**Extracellular solute-binding protein family 3 (ZMO1261) in Zymomonas mobilis**

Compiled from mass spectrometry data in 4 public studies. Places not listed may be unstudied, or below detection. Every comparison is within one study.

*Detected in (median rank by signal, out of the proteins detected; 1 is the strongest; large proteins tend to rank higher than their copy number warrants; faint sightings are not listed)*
- cultured cells: rank 960 of 1500 (4 studies, 730 to 1000)

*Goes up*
- Zymomonas mobilis ZM4 cells grown in rich medium with glucose | aerobic vs anaerobic growth, rich medium, growth phase | 3.1-fold (n=3)
- Zymomonas mobilis ZM4 cells grown in rich medium with glucose | aerobic vs anaerobic growth, rich medium, stationary phase | 3.8-fold (n=3)
- Zymomonas mobilis ZM4 cells grown in minimal medium with glucose vs Zymomonas mobilis ZM4 cells grown in rich medium with glucose | minimal vs rich medium, anaerobic, growth phase | 17-fold (n=3)
- Zymomonas mobilis ZM4 cells grown in minimal medium with glucose vs Zymomonas mobilis ZM4 cells grown in rich medium with glucose | minimal vs rich medium, anaerobic, stationary phase | 15-fold (n=3)

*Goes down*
- anaerobic minimal-medium cultures of Zymomonas mobilis ZM4 grown on glucose | 6 h vs first sample during ammonium-limited shift to N2 fixation | 1.9-fold (n=3)
- Zymomonas mobilis ZM4 cultures grown anaerobically | 25% hydrolysate vs minimal medium | 2.1-fold (n=3)
- Zymomonas mobilis ZM4 cultures grown anaerobically | 50% hydrolysate vs minimal medium | 4.2-fold (n=3)
- Zymomonas mobilis ZM4 cultures grown anaerobically | 100% hydrolysate vs minimal medium | 6-fold (n=3)
- Zymomonas mobilis ZM4 cultures grown anaerobically | 0.3 M ethanol vs untreated minimal medium | 2.2-fold (n=3); this study has 4 more such comparisons